**dhs-18, DeHydrogenases, Short chain, Caenorhabditis elegans**

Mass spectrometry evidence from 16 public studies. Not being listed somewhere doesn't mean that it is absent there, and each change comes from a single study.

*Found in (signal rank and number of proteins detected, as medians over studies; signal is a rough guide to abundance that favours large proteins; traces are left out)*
intestine: rank 890 of 2100 (1 study)
whole animal: rank 1900 of 5000 (3 studies, 1900 to 2700)
whole body: rank 2000 of 5100 (3 studies, 1300 to 2200)
larva: rank 1900 of 3300 (1 study)
dauer larva: rank 2000 of 3100 (1 study)
whole organism: rank 2600 of 4100 (4 studies, 1300 to 2900)
young adult: rank 3000 of 5200 (2 studies, 2800 to 3200)

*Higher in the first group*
insoluble fraction of lysate from non-synchronized hsp-17 deletion Caenorhabditis elegans heated at 37 °C | added Sip1 vs no added chaperone | 1.5× (n=4)

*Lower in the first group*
whole adult C. elegans worms | daf-2(e1370) vs wild type, both at day 15 of adulthood | 2.2× (n=4)
whole 4-day-old adult Caenorhabditis elegans EG1285 unc-47p::GFP GABAergic reporter worms | 200 µg/mL silica nanoparticles vs water mock control | 1.5× (n=6)

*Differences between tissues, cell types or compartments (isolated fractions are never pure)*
Caenorhabditis elegans | gonad vs intestine, single-worm tissue | quantified only in intestine, 1 worm (n=6)